Proteins secreted by the human HPDE pancreatic duct epithelial cell line in serum-free medium (rows 1–391 of 1955)

HPDE is an immortalized human pancreatic ductal epithelial cell line, often used as a non-cancerous comparison for pancreatic ductal adenocarcinoma lines. The cells were grown in serum-containing medium, washed, and kept overnight in serum-free medium. The conditioned medium was then concentrated, separated on a gel and analysed by LC-MS/MS with spectral counting.

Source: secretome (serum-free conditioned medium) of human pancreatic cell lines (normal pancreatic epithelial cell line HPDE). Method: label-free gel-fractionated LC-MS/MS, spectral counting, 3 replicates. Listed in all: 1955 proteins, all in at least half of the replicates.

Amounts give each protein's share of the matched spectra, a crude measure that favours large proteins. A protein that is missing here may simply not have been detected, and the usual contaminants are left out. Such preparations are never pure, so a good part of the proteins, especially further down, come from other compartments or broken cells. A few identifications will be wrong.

| Gene name | Amount (ppm) | Known location |
| --- | --- | --- |
| FLNA | 16000 | cytoplasm and cell cortex |
| HSP90AA1/HSP90AA2P/HSP90AA4P | 13000 | nucleus and cytoplasm |
| FLNB | 13000 | cytoplasm and cell cortex |
| C3/METTL18 | 12000 | secreted and cell surface |
| HSPG2 | 11000 | secreted and extracellular space |
| ACTN4 | 11000 | nucleus and cytoplasm |
| ENO1 | 10000 | cytoplasm and cell membrane |
| PLEC | 9300 | cytoplasm and cytoskeleton |
| HSPA8 | 9200 | cytoplasm and melanosome |
| MSN | 8700 | cell membrane and cytoplasm |
| HSPA5 | 8400 | endoplasmic reticulum and melanosome |
| PKM | 8300 | cytoplasm and nucleus |
| ACTB | 8000 | cytoplasm and cytoskeleton |
| GAPDH/GAPDHS | 7900 | cytoplasm and cytosol |
| ANXA2 | 7800 | secreted and extracellular space |
| ALDOA | 7700 | cytoplasm and myofibril |
| THBS1 | 7500 | secreted and cell surface |
| LAMA5 | 7300 | secreted and extracellular space |
| AGRN | 7100 | secreted and extracellular space |
| CLTC | 6800 | cytoplasmic vesicle membrane and membrane |
| MYH9 | 6800 | cytoplasm and cytoskeleton |
| SERPINB2 | 6600 | cytoplasm and secreted |
| ACTN1 | 6300 | cytoplasm and cytoskeleton |
| SPTAN1 | 6200 | cytoplasm and cytoskeleton |
| FASN | 6100 | cytoplasm and melanosome |
| VCL | 5900 | cell membrane and cell junction |
| YWHAE | 5600 | nucleus and cytoplasm |
| HSP90B1 | 5100 | endoplasmic reticulum and sarcoplasmic reticulum lumen |
| HSP90AB1 | 5100 | cytoplasm and melanosome |
| SPTBN1 | 5000 | cytoplasm and cytoskeleton |
| LDHA/LDHAL6A | 4900 | cytoplasm |
| YWHAZ | 4700 | cytoplasm and melanosome |
| TGFBI | 4600 | secreted and extracellular space |
| VCP | 4600 | cytoplasm and cytosol |
| EEF2 | 4500 | cytoplasm and nucleus |
| LGALS3BP | 4400 | secreted and extracellular space |
| TPI1 | 4300 | cytoplasm |
| LAMC1/INCENP | 4300 | secreted and extracellular space |
| VIM/PRPH | 4200 | cytoplasm and cytoskeleton |
| ANXA1 | 4100 | nucleus and cytoplasm |
| COL6A3 | 4100 | secreted and extracellular space |
| CALR | 4100 | endoplasmic reticulum and cytoplasm |
| PGK1 | 3900 | cytoplasm and cytosol |
| PDIA3 | 3900 | endoplasmic reticulum and melanosome |
| TAGLN | 3900 | cytoplasm |
| LAMA3 | 3800 | secreted and extracellular space |
| P4HB | 3800 | endoplasmic reticulum and melanosome |
| TPM4 | 3800 | cytoplasm and cytoskeleton |
| LAMB1 | 3700 | secreted and extracellular space |
| THBS2 | 3700 |  |
| TKT | 3700 |  |
| TLN1 | 3500 | cell projection and ruffle membrane |
| FN1 | 3400 | secreted and extracellular space |
| ALDH1A3 | 3400 | cytoplasm |
| MMP1 | 3300 | secreted and extracellular space |
| LMNA/SPATA1 | 3300 | nucleus and nucleoplasm |
| PYGB | 3300 |  |
| HSPA1B/HSPA1A | 3300 | cytoplasm and cytoskeleton |
| GDI2 | 3300 | cytoplasm and membrane |
| DYNC1H1 | 3200 | cytoplasm and cytoskeleton |
| NPEPPS/NPEPPSL1 | 3200 | cytoplasm and cytosol |
| EZR | 3200 | apical cell membrane and cell projection |
| IQGAP1 | 3200 | cell membrane and nucleus |
| RPS27A/UBA52/UBB/… | 3000 | cytoplasm and nucleus |
| VCAN | 2900 | secreted and extracellular space |
| DDB1 | 2900 | cytoplasm and nucleus |
| LAMC2 | 2900 | secreted and extracellular space |
| PGAM1 | 2900 |  |
| WDR1 | 2900 | cytoplasm and cytoskeleton |
| TPM1 | 2800 | cytoplasm and cytoskeleton |
| FLNC | 2700 | cytoplasm and membrane |
| HSPA4 | 2700 | cytoplasm |
| IGFBP7 | 2700 | secreted |
| GPI/SIX5 | 2700 | cytoplasm and secreted |
| GDI1 | 2600 | cytoplasm and Golgi |
| AHCY | 2600 | cytoplasm and melanosome |
| PTPRF | 2600 | membrane |
| CFH | 2600 | secreted |
| UBA1 | 2500 | cytoplasm and mitochondrion |
| TUBB4B | 2500 | cytoplasm and cytoskeleton |
| NME2 | 2500 | cytoplasm and cell projection |
| EIF4A1 | 2500 | cytoplasm and perinuclear region |
| PRDX1 | 2500 | cytoplasm and melanosome |
| FSCN1 | 2400 | cytoplasm and cytosol |
| PEBP1 | 2400 | cytoplasm |
| PPIA/PPIAL4F/PPIAL4C/… | 2400 | cytoplasm and secreted |
| PDIA4 | 2300 | endoplasmic reticulum and melanosome |
| EEF1A1/EEF1A1P5 | 2300 | cytoplasm and nucleus |
| SERPINB5 | 2300 | secreted and extracellular space |
| GSTP1 | 2200 | cytoplasm and mitochondrion |
| SFN | 2200 | cytoplasm and nucleus |
| SERPINE1 | 2200 | secreted |
| CLSTN1 | 2200 | postsynaptic cell membrane and endoplasmic reticulum |
| LDHB/LDHC | 2200 | cytoplasm and mitochondrion |
| LCN2 | 2100 | secreted and cytoplasmic granule lumen |
| TPM3 | 2100 | cytoplasm and cytoskeleton |
| NCL | 2100 | nucleus and nucleolus |
| PARK7 | 2100 | cell membrane and cytoplasm |
| PSAP | 2100 | lysosome and secreted |
| TUBA1B/TUBAL3/TUBA4B | 2100 | cytoplasm and cytoskeleton |
| PFN1 | 2100 | cytoplasm and cytoskeleton |
| MDH1 | 2000 | cytoplasm and cytosol |
| ALDOC | 2000 |  |
| APP | 1900 | cell membrane and membrane |
| PLS3 | 1900 | cytoplasm |
| ANXA3 | 1900 |  |
| FAT2 | 1800 | cell membrane and cell junction |
| PSMA6 | 1800 | cytoplasm and nucleus |
| GANAB | 1800 | endoplasmic reticulum and Golgi |
| IPO5/RANBP6 | 1800 | cytoplasm and nucleus |
| APLP2 | 1800 | cell membrane and nucleus |
| CCT8 | 1800 | cytoplasm and cytoskeleton |
| YWHAB | 1800 | cytoplasm and melanosome |
| YWHAQ | 1700 | cytoplasm |
| PSMA1 | 1700 | cytoplasm and nucleus |
| KPNB1 | 1700 | cytoplasm and nucleus |
| ACLY | 1700 | cytoplasm and cytosol |
| TALDO1 | 1700 | nucleus and cytoplasm |
| MACF1 | 1700 | cytoplasm and cytoskeleton |
| TPR | 1700 | nucleus and nuclear pore complex |
| FAT1 | 1700 | cell membrane and nucleus |
| KRT8 | 1600 | cytoplasm and nucleus |
| TINAGL1 | 1600 | secreted |
| CTSD | 1600 | lysosome and melanosome |
| GOT2 | 1600 | mitochondrion and cell membrane |
| PSMA3 | 1600 | cytoplasm and nucleus |
| QSOX1 | 1600 | Golgi and secreted |
| PSMA7/PSMA8 | 1600 | cytoplasm and nucleus |
| LCP1 | 1600 | cytoplasm and cytoskeleton |
| ARHGDIA | 1600 | cytoplasm |
| GSN/DNAI7 | 1600 | cytoplasm and cytoskeleton |
| EEF1G | 1600 |  |
| COL12A1 | 1600 | secreted and extracellular space |
| CSE1L | 1600 | cytoplasm and nucleus |
| CFL1 | 1500 | nucleus and cytoplasm |
| COL18A1 | 1500 | secreted and extracellular space |
| FKBP4 | 1500 | cytoplasm and cytosol |
| ALCAM | 1500 | cell membrane and cell projection |
| PPIB | 1500 | virion and endoplasmic reticulum |
| GLUD1/GLUD2 | 1500 | mitochondrion and endoplasmic reticulum |
| PA2G4 | 1500 | cytoplasm and nucleus |
| MDH2 | 1500 | mitochondrion |
| CAP1/CAP2 | 1500 | cell membrane |
| TARS1 | 1400 | cytoplasm |
| CLIC1 | 1400 | nucleus and cytoplasm |
| EFEMP1 | 1400 | secreted and extracellular space |
| NUMA1 | 1400 | nucleus and nucleoplasm |
| HSPD1 | 1400 | mitochondrion |
| PGM1 | 1400 | cytoplasm |
| RAN | 1400 | nucleus and cytoplasm |
| YWHAH | 1400 |  |
| GSTO1 | 1400 | cytoplasm and cytosol |
| CAPZB | 1400 | cytoplasm and cytoskeleton |
| GPC1 | 1300 | cell membrane and endosome |
| RDX | 1300 | cell membrane and cytoplasm |
| FABP5 | 1300 | cytoplasm and nucleus |
| LTA4H | 1300 | cytoplasm |
| PSMA4 | 1300 | cytoplasm and nucleus |
| PYGL | 1300 | cytoplasm and cytosol |
| CTSH | 1300 | lysosome |
| PNP | 1300 | cytoplasm |
| CCT3 | 1200 | cytoplasm |
| KTN1 | 1200 | endoplasmic reticulum |
| UCHL1 | 1200 | cytoplasm and endoplasmic reticulum |
| HMGB1/HMGB1P1 | 1200 | nucleus and chromosome |
| HNF4G | 1200 | nucleus |
| TIMP1 | 1200 | secreted |
| CNDP2 | 1200 | cytoplasm |
| LAMB3 | 1200 | secreted and extracellular space |
| CAND1 | 1200 | cytoplasm and nucleus |
| YWHAG | 1200 | cytoplasm and cytosol |
| ANXA5 | 1200 |  |
| TCP1 | 1200 | cytoplasm and cytosol |
| NUCB1 | 1200 | Golgi and cytoplasm |
| HNRNPA2B1 | 1200 | nucleus and nucleoplasm |
| HSPA9 | 1100 | mitochondrion and nucleus |
| TNNC2 | 1100 |  |
| PPP2R1A | 1100 | cytoplasm and nucleus |
| ALDH1A1 | 1100 | cytoplasm and cytosol |
| ACTC1/ACTA1 | 1100 | cytoplasm and cytoskeleton |
| DDX39B | 1100 | nucleus and cytoplasm |
| CCT5 | 1100 | cytoplasm and cytoskeleton |
| XRCC5 | 1100 | nucleus and nucleolus |
| PXDN | 1100 | secreted and extracellular space |
| CCT2 | 1100 | cytoplasm |
| FTH1 | 1100 | cytoplasm and lysosome |
| CD109/CCDC138 | 1100 | cell membrane |
| PGM2 | 1100 | cytoplasm and cytosol |
| PRKCSH | 1100 | endoplasmic reticulum |
| PRDX6 | 1100 | cytoplasm and lysosome |
| HDGF | 1000 | nucleus and cytoplasm |
| L1CAM | 1000 | cell membrane and cell projection |
| MET/FRK/SRMS/… | 1000 | membrane and secreted |
| PGD | 1000 | cytoplasm |
| SPARC | 1000 | secreted and extracellular space |
| STIP1 | 1000 | cytoplasm and nucleus |
| CFB | 1000 | secreted and cell surface |
| GOT1 | 1000 | cytoplasm |
| EIF5A/EIF5AL1 | 990 | cytoplasm and nucleus |
| ATRN | 990 | cell membrane and secreted |
| EEA1 | 990 | cytoplasm and early endosome membrane |
| CP | 990 | secreted |
| CCT4 | 980 | cytoplasm and melanosome |
| RRBP1/NIN | 980 | endoplasmic reticulum |
| PREP | 980 | cytoplasm |
| HYOU1 | 970 | endoplasmic reticulum |
| GRN | 960 | secreted and lysosome |
| EIF3A | 960 | cytoplasm |
| PSMB1 | 960 | cytoplasm and nucleus |
| CCT7 | 930 | cytoplasm |
| CAB39 | 930 | cytoplasm |
| G6PD | 930 | cytoplasm and cytosol |
| CAPZA1 | 920 | cytoplasm and cytoskeleton |
| CFI | 920 | secreted and extracellular space |
| ANXA8 | 920 |  |
| LAP3 | 920 | cytoplasm |
| CKB/CKM | 920 | cytoplasm and cytosol |
| CD44 | 910 | cell membrane and cell projection |
| DPYSL2 | 910 | cytoplasm and cytosol |
| LDLR | 910 | cell membrane and membrane |
| PSMA5 | 910 | cytoplasm and nucleus |
| PSMB5 | 910 | cytoplasm and nucleus |
| ERO1A | 900 | endoplasmic reticulum and Golgi |
| SERPINB6 | 900 | cytoplasm |
| FTL | 900 | cytoplasmic vesicle and autophagosome |
| FBN1 | 890 | secreted and extracellular space |
| SERPINB1 | 890 | secreted and cytoplasm |
| WARS1 | 890 | cytoplasm |
| PCSK9 | 880 | cytoplasm and secreted |
| COPA | 880 | cytoplasm and Golgi |
| NID1 | 870 | secreted and extracellular space |
| TIMP2 | 870 | secreted |
| IVL | 860 | cytoplasm |
| THOP1 | 860 | cytoplasm |
| AARS1 | 860 | cytoplasm and nucleus |
| COTL1 | 860 | cytoplasm and cytoskeleton |
| NPM1 | 860 | nucleus and nucleolus |
| ACO2 | 840 | mitochondrion |
| ACTR3/ACTR3B/ACTR3C | 840 | cytoplasm and cytoskeleton |
| PCNA | 840 | nucleus |
| PSMB3 | 840 | cytoplasm and nucleus |
| ECM1 | 830 | secreted and extracellular space |
| RPSA | 830 | cell membrane and cytoplasm |
| RAB2A | 820 | endoplasmic reticulum and melanosome |
| ATIC | 810 | cytoplasm and cytosol |
| RPL10A | 810 | cytoplasm |
| CST3 | 800 | secreted |
| PRDX2 | 800 | cytoplasm |
| IGF2R | 800 | Golgi and endosome membrane |
| CPE | 780 | cytoplasmic vesicle and secretory vesicle |
| TXNL1 | 780 | cytoplasm and nucleus |
| LRP1 | 780 | cell membrane and membrane |
| XRCC6 | 770 | nucleus and chromosome |
| HARS1/HARS2 | 770 | cytoplasm |
| DPP3 | 770 | cytoplasm and cytosol |
| XPO1 | 770 | cytoplasm and nucleus |
| TXNRD1 | 770 | cytoplasm and nucleus |
| CORO1C | 770 | cell membrane and cell projection |
| CCT6A | 760 | cytoplasm |
| CSTB | 760 | cytoplasm and nucleus |
| KCTD12/KCTD8 | 760 | presynaptic cell membrane and postsynaptic cell membrane |
| MTAP | 750 | cytoplasm and nucleus |
| ACO1/PDE2A | 750 | cytoplasm and cytosol |
| USP14 | 750 | cytoplasm and cell membrane |
| GNPDA1 | 750 | cytoplasm |
| SERPINH1 | 750 | endoplasmic reticulum |
| EIF3B | 740 | cytoplasm and stress granule |
| IPO7 | 730 | cytoplasm and nucleus |
| AP2B1 | 730 | cell membrane and membrane |
| CTSC | 730 | lysosome |
| COPB2 | 730 | cytoplasm and cytosol |
| UBR4 | 730 | cytoplasm and cytoskeleton |
| PSMA2 | 730 | cytoplasm and nucleus |
| NAXE | 730 | mitochondrion and secreted |
| PDCD6IP | 720 | cytoplasm and cytosol |
| GLOD4 | 720 | mitochondrion |
| OLA1 | 720 | cytoplasm and nucleus |
| HNRNPK | 720 | cytoplasm and nucleus |
| EPRS1 | 720 | cytoplasm and cytosol |
| QDPR | 720 |  |
| PSMB7 | 720 | cytoplasm and nucleus |
| IGLL5/IGLC1 | 710 | secreted and cell membrane |
| CBR1 | 710 | cytoplasm |
| RNPEP | 700 | secreted |
| FBLN1 | 700 | secreted and extracellular space |
| AKR1A1 | 700 | cytoplasm and cytosol |
| UGP2 | 690 | cytoplasm |
| GSS | 690 |  |
| CAPN2 | 690 | cytoplasm and cell membrane |
| CAPN1 | 690 | cytoplasm and cell membrane |
| IDH1 | 690 | cytoplasm and cytosol |
| OTUB1 | 690 | cytoplasm |
| AKR1B1 | 690 | cytoplasm |
| CA2 | 690 | cytoplasm and cell membrane |
| SDC4 | 690 | membrane and secreted |
| MAPK1 | 690 | cytoplasm and cytoskeleton |
| UGGT1/UGGT2 | 680 | endoplasmic reticulum |
| SET/SETSIP | 680 | cytoplasm and cytosol |
| TAGLN2 | 680 |  |
| CDH1 | 680 | cell junction and adherens junction |
| GART | 670 |  |
| P0DOX7 | 670 | secreted and cell membrane |
| CAD | 660 | cytoplasm and nucleus |
| AREG | 660 | membrane |
| FKBP3 | 650 | nucleus |
| ALDH9A1 | 650 | cytoplasm and cytosol |
| PFAS | 650 | cytoplasm |
| GARS1 | 640 | cytoplasm and cell projection |
| ERP29 | 640 | endoplasmic reticulum and melanosome |
| SUPT16H | 640 | nucleus and chromosome |
| SPINT1 | 640 | secreted and cytoplasm |
| PSAT1 | 640 |  |
| FKBP1A | 640 | cytoplasm and cytosol |
| NARS1 | 630 | cytoplasm |
| SLC3A2 | 630 | apical cell membrane and cell membrane |
| CYGB | 630 | cytoplasm and nucleus |
| PCMT1 | 620 | cytoplasm and cytosol |
| EIF2S3/EIF2S3B | 620 | cytoplasm and cytosol |
| RACK1 | 620 | cell membrane and cytoplasm |
| H4C1 | 620 | nucleus and chromosome |
| KRT18 | 620 | nucleus and cytoplasm |
| CTNNA1/CTNNA3 | 610 | cytoplasm and cytoskeleton |
| RCC2 | 610 | nucleus and nucleolus |
| APEX1 | 610 | nucleus and nucleolus |
| SHMT2 | 610 | mitochondrion and cytoplasm |
| ALDH2 | 610 | mitochondrion |
| CAPG | 610 | nucleus and cytoplasm |
| COL14A1/MGA | 610 | secreted and extracellular space |
| MRC2 | 610 | membrane |
| KARS1 | 600 | cytoplasm and cytosol |
| RAD23B | 600 | nucleus and cytoplasm |
| SND1 | 600 | cytoplasm and nucleus |
| DDAH1 | 600 |  |
| TNC | 600 | secreted and extracellular space |
| AVP/OXT | 600 | secreted |
| PGM3 | 600 |  |
| RPLP0/RPLP0P6 | 600 | nucleus and cytoplasm |
| AGL | 600 | cytoplasm |
| CLU | 590 | secreted and cytoplasm |
| PTK7 | 590 | membrane and cell junction |
| ALDH1A2 | 590 | cytoplasm |
| CLIC4 | 590 | cytoplasm and cytoskeleton |
| UBE2V1 | 590 | nucleus |
| NAMPT | 590 | nucleus and cytoplasm |
| EIF2S1 | 590 | cytoplasm and stress granule |
| PRKDC | 590 | nucleus and nucleolus |
| TUBB/TUBB8B | 590 | cytoplasm and cytoskeleton |
| GGH | 580 | secreted and extracellular space |
| CS | 580 | mitochondrion |
| HNRNPD | 580 | nucleus and cytoplasm |
| ATP6V1A | 580 | cytoplasm and cytosol |
| HPRT1 | 580 | cytoplasm |
| ENO2 | 580 | cytoplasm and cell membrane |
| DCTN1 | 580 | cytoplasm and cytoskeleton |
| MAT2A | 570 |  |
| PRDX4 | 570 | cytoplasm and endoplasmic reticulum |
| CTSB | 570 | lysosome and melanosome |
| DAG1 | 570 | secreted and extracellular space |
| TPP2 | 570 | cytoplasm and nucleus |
| DLD | 570 | mitochondrion and nucleus |
| VAT1L | 570 |  |
| DPYSL3 | 570 | cytoplasm and cell projection |
| TXN | 570 | nucleus and cytoplasm |
| MAPRE1 | 560 | cytoplasm and cytoskeleton |
| SOD1 | 560 | cytoplasm and nucleus |
| PLAU | 560 | secreted |
| PDIA6 | 560 | endoplasmic reticulum and cell membrane |
| RNH1 | 560 | cytoplasm and nucleus |
| ANP32A/ANP32D | 560 | nucleus and cytoplasm |
| CAT | 550 | peroxisome |
| FST | 550 | secreted and nucleus |
| YBX1/YBX2 | 550 | cytoplasm and nucleus |
| ATP5F1B | 550 | mitochondrion |
| CTSZ | 550 | lysosome |
| DES | 550 | cytoplasm and myofibril |
| CRABP2 | 540 | cytoplasm and endoplasmic reticulum |
| CMPK1 | 540 | nucleus and cytoplasm |
| SSB | 540 | nucleus |
| HK1/HKDC1 | 530 | mitochondrion and cytoplasm |
| ARPC2 | 530 | cytoplasm and cytoskeleton |
| PRMT1/PRMT8 | 530 | nucleus and nucleoplasm |
| RAC1 | 530 | cell membrane and melanosome |
| NRCAM | 530 | cell membrane and cell projection |
| PSMD2 | 530 |  |
| UBE2I | 530 | nucleus and cytoplasm |
| STAT1 | 530 | cytoplasm and nucleus |
| UPP1 | 530 |  |
| ATP6V1B2/ATP6V1B1 | 520 | apical cell membrane and melanosome |
| DSTN | 520 |  |
| SCG2 | 520 | secreted |
| ACOT7/ACOT7L | 520 | cytoplasm and cytosol |

Basement membrane and matrix components such as perlecan (HSPG2), laminin α5, agrin and thrombospondin-1 rank high, next to complement C3 and plasminogen activator inhibitor 2. Abundant cytoplasmic proteins, including filamins, HSP90, glycolytic enzymes and actin, are also prominent. Conditioned media commonly pick these up through vesicle release or from cells that die during the incubation.